Title: Ssbp3 (Single-stranded DNA-binding protein 3), Mus musculus [Q9D032]

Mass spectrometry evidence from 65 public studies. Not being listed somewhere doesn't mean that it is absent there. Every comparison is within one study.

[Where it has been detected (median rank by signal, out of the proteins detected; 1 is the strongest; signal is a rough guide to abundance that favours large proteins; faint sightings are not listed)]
pancreatic epithelial cells [rank 1200 of 5400 (1 study)]
CGR8 cells [rank 2000 of 6000 (1 study)]
T cells [rank 2700 of 7400 (1 study)]
NIH-3T3 cells [rank 2800 of 6200 (2 studies, 2000 to 3600)]
activated splenocytes [rank 2600 of 5000 (1 study)]
posterior presomitic mesoderm [rank 3200 of 7400 (1 study)]
anterior presomitic mesoderm [rank 3300 of 7500 (1 study)]
embryonic stem cells [rank 3100 of 6400 (3 studies, 2100 to 3800)]
ovary [rank 3500 of 7900 (1 study)]
spinal cord stem cell cultures [rank 3500 of 7700 (1 study)]
somites [rank 3600 of 7500 (1 study)]
gastruloids [rank 2800 of 4400 (1 study)]
cortical neurons [rank 3600 of 7000 (2 studies, 1900 to 5300)]
forearm bone [rank 3500 of 6400 (1 study)]
cerebral cortex [rank 3600 of 6800 (1 study)]
cerebellum [rank 3600 of 6500 (2 studies, 3000 to 4100)]
CD8 T cells [rank 3800 of 6900 (4 studies, 2100 to 4400)]
cytotoxic T cells [rank 3800 of 6800 (3 studies, 3400 to 4300)]
cardiac outflow tract [rank 3700 of 6200 (1 study)]
spermatogonia [rank 3600 of 5900 (2 studies, 3200 to 4000)]
femur [rank 3700 of 6200 (1 study)]
embryonic fibroblasts [rank 3900 of 6900 (3 studies, 3300 to 5600)]
retina [rank 3900 of 6800 (2 studies, 3200 to 4600)]
spermatocytes [rank 4000 of 7000 (1 study)]
pancreatic cancer organoids [rank 3400 of 5100 (1 study)]
brain [rank 4000 of 6800 (4 studies, 2500 to 5400)]
pancreatic cancer cells [rank 4100 of 7100 (1 study)]
muscle stem cells [rank 4200 of 6900 (1 study)]
pelvis [rank 4100 of 6100 (1 study)]
neuroblastoma tumor [rank 4800 of 8200 (2 studies, 4300 to 5300)]
spleen [rank 5000 of 8700 (2 studies, 4300 to 5700)]
γδT17 cells [rank 4200 of 6100 (1 study)]
fibroblasts [rank 4900 of 7900 (1 study)]
lung [rank 4700 of 7100 (2 studies, 4000 to 5500)]
Hepa 1-6 cells [rank 5000 of 7800 (1 study)]
dorsal root ganglion [rank 5400 of 8800 (2 studies, 4200 to 6700)]
colon [rank 5800 of 9400 (2 studies, 5700 to 6000)]

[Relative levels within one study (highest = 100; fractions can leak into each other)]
fractions of neural stem cells: nucleus 100, whole 49, cytosol 41

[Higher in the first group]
48 h of epiblast-like cell induction vs untreated, in mouse embryonic stem cells (E14TG2a) differentiated towards epiblast-like cells: 2.9x (n=4)
72 h of epiblast-like cell induction vs untreated, in mouse embryonic stem cells (E14TG2a) differentiated towards epiblast-like cells: 2.6x (n=4)
epiblast-like cells (48 h differentiation) vs naive embryonic stem cells, both wild type, in epiblast-like cells differentiated for 48 h from mouse J1 embryonic stem cells vs naive mouse J1 embryonic stem cells cultured in 2i/LIF: 2.3x (n=3)
48 h vs 0 h, in mouse embryonic stem cell-derived gastruloids: 2.5x (n=3)
72 h vs 0 h, in mouse embryonic stem cell-derived gastruloids: 2.3x (n=3)
96 h vs 0 h, in mouse embryonic stem cell-derived gastruloids: 2.8x (n=3)
120 h vs 0 h, in mouse embryonic stem cell-derived gastruloids: 3.6x (n=3)
Foxn1 overexpression vs GFP control, both in normoxia, in cultured mouse keratinocytes co-cultured with dermal fibroblasts: 1.6x
Foxn1 overexpression vs GFP control, both in hypoxia, in cultured mouse keratinocytes co-cultured with dermal fibroblasts: 2.2x
tirapazamine-resistant subline (kept in 5 µM tirapazamine) vs parental line, in mouse MH22a hepatoma cells: 1.3x (n=3)
HDAC1 knockout vs wild type, under classical Th2 polarisation, in in vitro polarised CD4+ T cells from spleen and lymph nodes of mice: 1.3x (n=4)

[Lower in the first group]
4 weeks vs 1 week of age, in brain of C57BL/6J mice: 3x (n=9)
CD3/CD28 activation for 24 h vs non-stimulated, empty vector, in primary CD4+ T cells from mice transduced with an empty vector: 1.9x (n=4)
CD3/CD28 activation for 48 h vs non-stimulated, empty vector, in primary CD4+ T cells from mice transduced with an empty vector: 2.6x (n=4)
CD3/CD28 stimulation for 48 h vs not stimulated, Foxk1 knockout, in CD8+ T cells from wild-type mice: 1.9x (n=4)
Usp30 knockout vs wild type, IL-2 maintained, in in vitro activated cytotoxic T lymphocytes from mouse, maintained in IL-2: 1.6x (n=4)
Elp3 knockout vs control, both with 50 nM rapamycin, in mouse EPP2 pancreatic cancer cells with doxycycline-induced Cas9: 2.1x (n=5)
6-AN/Cys@ZIF-8 (24 h) vs untreated, in mouse Hepa1-6 hepatoma cells: 2.6x (n=4)
differentiated enterocyte-like state (Wnt inhibition with IWP-2) vs crypt-like state (Wnt stimulation with CHIR99021), in mini-gut organoids grown from mouse Lgr5+ intestinal stem cells in Matrigel: quantified only in crypt-like (n=3)
differentiated (Wnt inhibition, IWP-2) vs crypt-like (Wnt stimulation, CHIR99021), in mini-gut organoids grown in Matrigel from mouse Lgr5+ intestinal stem cells: quantified only in Crypt-like (n=3)
osmotic stress (sucrose 450 mosm/L, 24 h) vs control medium, both Bpgm knockdown, in mouse embryonic fibroblast (MEF) cells: quantified only in siBPGM control (n=5)
zygotene vs leptotene spermatocytes, in sorted male germ cells from mouse testis: 3.9x (n=3)
4 weeks vs 1 week of age, in spleen of C57BL/6J mice: 1.8x (n=10)

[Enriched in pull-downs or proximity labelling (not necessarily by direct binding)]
Advillin-Cre TurboID vs Cre-negative control, both given biotin water, in streptavidin pull-downs from L3-L5 dorsal root ganglia of adult mice fed biotin water: quantified only in TurboID neurons (n=8)
anti-RNAPII pull-down vs IgG control, DMSO-treated cells, in immunoprecipitates from mouse DPY30-mAID embryonic stem cells: 8300x (n=3)
anti-RNAPII pull-down vs IgG control, auxin-treated cells (8 h), in immunoprecipitates from mouse DPY30-mAID embryonic stem cells: 5300x (n=3)
biotin-labelled p300 proximity pull-down vs no-biotin control, in streptavidin pull-downs from mouse embryonic stem cells expressing a p300 proximity-labelling fusion: quantified only in Plus biotin (n=6)
biotin-labelled p300 proximity pull-down vs no-biotin control, in streptavidin pull-downs from mouse gastruloids expressing a p300 proximity-labelling fusion: 7.3x (n=3)

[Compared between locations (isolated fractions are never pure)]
dorsal spinal cord vs dorsal root ganglia, in Mus musculus: quantified only in DRG (n=6)
BFP-positive vs reporter-negative cells, in FACS-sorted cells from mouse embryonic stem cell-derived gastruloids: 3.5x lower (n=3)
nucleus vs whole cell input, in mouse neural stem cells: 2x higher (n=4)
nucleus vs cytosol, in mouse neural stem cells: 2.2x higher (n=4)

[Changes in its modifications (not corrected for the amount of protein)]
S347 phosphorylation (Q9D032): insulin (100 nM, 10 min) vs no insulin, in control cells, in mouse 3T3-L1 adipocytes differentiated in culture: 1.5x lower (n=6)
S347 phosphorylation (Q9D032): insulin (100 nM, 10 min) vs no insulin, in dexamethasone-treated cells, in mouse 3T3-L1 adipocytes differentiated in culture: 1.6x lower (n=4)
S347 phosphorylation (Q9D032): insulin (100 nM, 10 min) vs no insulin, in MPQ-treated cells, in mouse 3T3-L1 adipocytes differentiated in culture: 1.7x lower (n=4)
S347 phosphorylation (Q9D032): EPO vs untreated, wild-type JAK2, in mouse Ba/F3 pro-B cells expressing JAK2: 1.5x lower (n=4)
S347 phosphorylation (Q9D032): ruxolitinib and EPO vs EPO alone, wild-type JAK2, in mouse Ba/F3 pro-B cells expressing JAK2: 1.8x higher (n=4)
S347 phosphorylation (Q9D032): 72 h of epiblast-like cell induction vs untreated, in mouse embryonic stem cells (E14TG2a) differentiated towards epiblast-like cells: 3.7x higher (n=4)
S352 phosphorylation (Q9D032): insulin (100 nM, 10 min) vs no insulin, in control cells, in mouse 3T3-L1 adipocytes differentiated in culture: 2.5x higher (n=6)
S352 phosphorylation (Q9D032): TNF vs untreated, both insulin-stimulated, in mouse 3T3-L1 adipocytes differentiated in culture: 2.7x lower (n=4)
S352 phosphorylation (Q9D032): 450 mOsm/l medium vs 350 mOsm/l control, both at 37 °C, in quiescent primary lung fibroblasts from mice, grown to confluence in culture: 1.6x lower (n=2)
T360 phosphorylation (Q9D032): BCNU and auranofin (2 h) vs untreated, both stimulated with insulin, in 3T3-L1 adipocytes differentiated in culture from fibroblasts: 1.8x higher (n=4)
T360 phosphorylation (Q9D032): insulin (100 nM, 10 min) vs no insulin, in control cells, in mouse 3T3-L1 adipocytes differentiated in culture: 2.3x higher (n=6)
T360 phosphorylation (Q9D032): TNF vs untreated, both insulin-stimulated, in mouse 3T3-L1 adipocytes differentiated in culture: 1.8x lower (n=4)
T360 phosphorylation (Q9D032): 5 min of epiblast-like cell induction vs untreated, in mouse embryonic stem cells (E14TG2a) differentiated towards epiblast-like cells: 4.3x higher (n=4)
T360 phosphorylation (Q9D032): 30 min of epiblast-like cell induction vs untreated, in mouse embryonic stem cells (E14TG2a) differentiated towards epiblast-like cells: 3.9x higher (n=4)
T360 phosphorylation (Q9D032): 72 h of epiblast-like cell induction vs untreated, in mouse embryonic stem cells (E14TG2a) differentiated towards epiblast-like cells: 6.9x higher (n=4)